Mus musculus Slc6a11 – Sodium- and chloride-dependent GABA transporter 3

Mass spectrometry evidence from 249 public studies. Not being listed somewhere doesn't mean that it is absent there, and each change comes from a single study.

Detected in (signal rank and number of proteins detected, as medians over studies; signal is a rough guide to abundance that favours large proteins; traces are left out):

- astrocytes	#42 of 6200 (1 study)
- brainstem	#77 of 5000 (2 studies, 64 to 90)
- hypothalamus	#78 of 3900 (9 studies, middle half 44 to 110)
- cerebral microvessels	#84 of 2300 (1 study)
- medial forebrain bundle	#92 of 1500 (1 study)
- spinal cord	#150 of 3300 (6 studies, 91 to 290)
- thalamus	#190 of 5200 (2 studies, 110 to 270)
- ventral mesencephalon	#130 of 1500 (1 study)
- ventral tegmental area	#210 of 3200 (1 study)
- suprachiasmatic nucleus	#180 of 1500 (1 study)
- neural retina	#380 of 6200 (2 studies, 340 to 420)
- forebrain	#380 of 4700 (2 studies, 370 to 390)
- hippocampal CA pyramidal cell layer	#340 of 3800 (1 study)
- retina	#330 of 3000 (16 studies, middle half 260 to 410)
- hippocampal neurons	#590 of 7300 (2 studies, 460 to 720)
- brain	#470 of 4400 (45 studies, middle half 270 to 790)
- midbrain	#550 of 5100 (1 study)
- circle of Willis	#500 of 4000 (1 study)
- cortex	#500 of 3400 (4 studies, 350 to 640)
- striatum	#620 of 4900 (10 studies, middle half 400 to 1000)
- olfactory bulb	#550 of 3600 (3 studies, 93 to 3800)
- hippocampus	#590 of 4100 (45 studies, middle half 430 to 830)
- cerebral cortex	#630 of 4500 (15 studies, middle half 480 to 1200)
- cerebellum	#570 of 3500 (10 studies, middle half 290 to 880)
- prefrontal cortex	#730 of 5600 (4 studies, 510 to 900)
- medial prefrontal cortex	#520 of 2400 (1 study)
- cultured hippocampal neurons	#730 of 4400 (1 study)
- cortical GFP-negative cells	#710 of 3900 (2 studies, 580 to 840)
- corpus callosum	#810 of 5100 (2 studies, 730 to 880)
- caudate putamen	#490 of 1500 (1 study)
- dentate gyrus	#810 of 3800 (2 studies, 610 to 1000)
- brain endothelial cells	#880 of 4300 (5 studies, 460 to 1300)
- nucleus accumbens	#580 of 1700 (4 studies, 160 to 1800)
- frontal cortex	#750 of 2800 (2 studies, 740 to 770)
- dentate gyrus granule cell layer	#870 of 3700 (1 study)
- spinal cord stem cell cultures	#1000 of 4900 (1 study)
- motor cortex	#710 of 2100 (1 study)
- mixed forebrain culture	#920 of 3300 (1 study)
- cortical neurons	#1100 of 4700 (7 studies, 620 to 3800)
- forebrain excitatory neurons	#1200 of 4700 (1 study)
- microglia	#1400 of 6100 (8 studies, middle half 990 to 1600)
- inhibitory forebrain neurons	#1200 of 3800 (1 study)
- primary neurons	#2200 of 9200 (1 study)
- hippocampal slice culture	#1200 of 1800 (1 study)
- hippocampal graft (Homo sapiens with Mus musculus)	#2500 of 7600 (1 study)
- spinal cord macrophages	#2800 of 8400 (1 study)
- cortico-hippocampal neurons	#1900 of 3800 (1 study)
- dorsal root ganglion	#3200 of 7900 (3 studies, 1800 to 4300)
- cortical cultures	#2600 of 4200 (1 study)
- neural stem cells	#2800 of 4000 (1 study)
- intestine	#4000 of 7800 (2 studies, 3800 to 4300)
- NIH-3T3 cells	#4700 of 6800 (1 study)
- BV-2 cells	#5200 of 8100 (1 study)

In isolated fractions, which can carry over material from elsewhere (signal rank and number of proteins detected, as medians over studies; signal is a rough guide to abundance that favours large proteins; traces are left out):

- inferior colliculus, synaptosome-enriched P2 fraction	#68 of 4700 (1 study)
- striatum, crude synaptosomes	#43 of 830 (1 study)
- hippocampus, P2 membrane fraction	#89 of 2900 (1 study)
- brain, extracellular vesicles	#81 of 1700 (4 studies, 33 to 160)
- brain, synaptosomes	#87 of 1800 (1 study)
- retina, membranes	#170 of 4200 (1 study)
- cerebral cortex, synaptic membranes	#94 of 1100 (1 study)
- striatum, synaptosomes	#220 of 4300 (2 studies, 170 to 280)
- hippocampus, autophagic vesicles	#160 of 1800 (1 study)
- brain, membranes	#270 of 3900 (3 studies, 110 to 280)
- hippocampus, synaptosomes	#340 of 4800 (5 studies, 140 to 520)
- cerebral cortex, synaptosomes	#420 of 6400 (2 studies, 330 to 520)
- synaptosomes	#260 of 2300 (2 studies, 230 to 290)
- striatum, extracellular vesicles	#160 of 790 (1 study)
- brain, mitochondria	#290 of 2400 (3 studies, 160 to 520)
- striatum synaptosomes, synaptosomes	#310 of 2500 (1 study)
- forebrain, integral membranes	#300 of 1900 (1 study)
- cortical neurons, membranes	#300 of 1900 (1 study)
- brain, synaptic vesicles	#400 of 3100 (1 study)
- striatum, synaptic membranes	#390 of 2700 (2 studies, 45 to 730)
- brain, RNA-bound proteins (XRNAX)	#200 of 670 (1 study)
- retina outer nuclear layer, outer nuclear layer	#430 of 3200 (1 study)
- cerebral cortex, cytosol	#760 of 8200 (1 study)
- brain, myelin	#340 of 1300 (2 studies, 310 to 370)
- brain and spinal cord, myelin	#640 of 4400 (1 study)
- brain microvessels, microvascular fragments	#950 of 9100 (1 study)
- brain, synaptoneurosomes	#660 of 4300 (1 study)
- cerebral cortex, synaptoneurosomes	#840 of 5500 (2 studies, 360 to 1300)
- spinal cord, insoluble fraction	#710 of 3800 (1 study)
- hippocampus, cytosol	#1000 of 7800 (1 study)
- frontal cortex, synaptosomes	#650 of 3000 (1 study)
- prefrontal cortex, synaptic membranes	#760 of 3100 (1 study)
- cortical neuron soma, soma	#1600 of 5800 (1 study)

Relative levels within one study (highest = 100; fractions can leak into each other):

- telencephalon 100, cerebellum 90, spleen 21, skeletal muscle 18, down to liver 12
- brain 100, liver 6, kidney 6
- microglia 100, BV-2 cells 5, cultured microglia 4
- brain 100, liver 8, kidney 6
- brain 100
- dorsal spinal cord 100, dorsal root ganglion 2, paw skin 1, sciatic nerve 1
- tectum 100, striatum 78, olfactory bulb 64, septum 48, down to cerebellum 20

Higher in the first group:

- cortex and hippocampus of mouse brain; Lamp2a knockout vs wild type: 2.9× (n=3)
- brain of C57BL/6J mice; 4 weeks vs 1 week of age: 1.5× (n=9)
- cultured primary cortical neurons from mouse embryos (DIV7); glutamate (240 min) vs untreated: 1.7× (n=3)
- cultured dorsal root ganglion explants of adult wild-type mice; oxaliplatin (50 uM, 48 h) vs vehicle: 1.8× (n=4)
- cultured dorsal root ganglion explants of adult wild-type mice; oxaliplatin (25 uM, 48 h) vs vehicle: 1.8× (n=4)
- kidney of C57BL/6J mice; 4 weeks vs 1 week of age: 4.5× (n=10)

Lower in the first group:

- membrane fraction of bone marrow cells from INR leukemic mice cultured ex vivo; methyl beta-cyclodextrin (24 h) vs vehicle: 2.2× (n=3)
- myelin purified from brains of mice; Fa2h knockout vs wild type, at 13 months of age: 1.4× (n=3)
- mouse embryonic stem cells (E14TG2a) differentiated towards epiblast-like cells; 48 h of epiblast-like cell induction vs untreated: 1.9× (n=4)
- mouse embryonic stem cells (E14TG2a) differentiated towards epiblast-like cells; 72 h of epiblast-like cell induction vs untreated: 2.3× (n=4)

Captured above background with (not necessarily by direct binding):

- streptavidin pull-downs of biotinylated proteins from isolated cortical blood vessels of adult mice with astrocyte-specific AAV expression; astrocyte TurboID endfoot pull-down vs tdTomato control pull-down, both PBS-injected: 4.1× (n=3)
- streptavidin pull-downs of biotinylated proteins from isolated cortical blood vessels of adult mice with astrocyte-specific AAV expression; astrocyte TurboID endfoot pull-down vs tdTomato control pull-down, both LPS-injected: 6.8× (n=3)
- biotin-labeled proteins enriched from mouse cerebellum after in vivo photo-proximity labeling with GRID2 nanobody Nb381-DBF and labeling reagent 2; light irradiation (100 mA) vs no light: 3× (n=2)
- biotin-labeled proteins enriched from mouse cerebellum after in vivo photo-proximity labeling with GRID2 nanobody Nb381-DBF and labeling reagent 3 (Hyd-PEG4-dBt); light irradiation (100 mA) vs no light: 2.6× (n=2)
- biotin-labeled proteins enriched from mouse cerebellum after in vivo photo-proximity labeling with labeling reagent 2; Nb381-DBF (GRID2-targeted) vs MBF-COOH photosensitizer: 2.1× (n=2)
- streptavidin pull-downs from cortex of adult mice; Aldh1l1-TurboID astrocyte pull-down vs no-TurboID control pull-down: 9.9× (n=5)
- anti-DDX41 or IgG immunoprecipitates from mouse retina; anti-DDX41 pull-down from wild-type vs IgG control pull-down: 2.1× (n=4)

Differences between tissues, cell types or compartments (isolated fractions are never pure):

- Mus musculus brain; MDVs vs parental mitochondria, PINK1 wild-type: 3.5× higher (n=3)
- Mus musculus brain; MDVs vs parental mitochondria, PINK1 knockout: 2.2× higher (n=3)
- Mus musculus; brain capillary fraction vs whole brain lysate: 4.1× lower (n=4)
- Mus musculus; isolated brain endothelial cells vs full brain tissue: 4× lower (n=4)
- Mus musculus; GFP-positive interneurons vs GFP-negative cells, both from sham mice: 2.9× lower (n=6)
- Mus musculus; GFP-positive interneurons vs GFP-negative cells, both sham: 2.9× lower (n=6)
- Mus musculus; dentate gyrus granule cells vs CA pyramidal cells: 2.5× lower (n=2)
- Mus musculus; dorsal spinal cord vs dorsal root ganglia: 50× higher (n=6)
- Mus musculus; kidney vs brain: 17× lower (n=2)
- Mus musculus; kidney vs brain: 16× lower (n=2)
- Mus musculus; liver vs brain: 16× lower (n=2)
- Mus musculus; liver vs brain: 13× lower (n=2)
- Mus musculus; outer nuclear layer vs photoreceptor segments, in control mice: 3× higher (n=6)

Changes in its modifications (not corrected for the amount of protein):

- S21 phosphorylation (P31650): hippocampus of adult male C57BL/6N mice; pilocarpine-induced status epilepticus vs mock treatment, both 4 h after, diazepam given to both: 2.2× higher (n=4)
- T601 phosphorylation (P31650): hippocampus of adult male C57BL/6N mice; pilocarpine-induced status epilepticus vs mock treatment, both 24 h after, diazepam given to both: 1.6× higher (n=4)